trpB – Tryptophan synthase beta chain in Pseudomonas putida

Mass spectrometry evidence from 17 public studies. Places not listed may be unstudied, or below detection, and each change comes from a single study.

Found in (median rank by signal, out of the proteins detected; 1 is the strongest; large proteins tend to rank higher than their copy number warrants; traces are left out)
cultured cells — #230 of 2000 (16 studies, middle half 160 to 320)

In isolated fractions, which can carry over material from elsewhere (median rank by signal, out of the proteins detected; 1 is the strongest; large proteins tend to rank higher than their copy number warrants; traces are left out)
cultured cells, membranes — #520 of 2400 (1 study)

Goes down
acetate vs glucose as carbon source, in Pseudomonas putida KT2440 wild-type strain cultures: 2.8x (n=3)
glucose with acetate vs glucose alone, in Pseudomonas putida KT2440 wild-type strain cultures: 1.5x (n=3)
2 g/L isoprenol vs glucose, in Pseudomonas putida KT2440 wild-type cells carrying plasmid pTE518: 1.5x (n=2)
48 h vs 8 h in deepwell plates, in Pseudomonas putida KT2440 engineered strain 2595: 1.5x (n=3)
24 h vs 8 h in tubes, in Pseudomonas putida KT2440 engineered strain 2595: 2.4x (n=3)
48 h vs 8 h in tubes, in Pseudomonas putida KT2440 engineered strain 2595: 2.8x (n=3)
acetate vs glucose as sole carbon source, in rhamnolipid-producing Pseudomonas putida JAG1 (KT2440 derivative) cells grown in M9 mineral medium: 2.1x (n=5)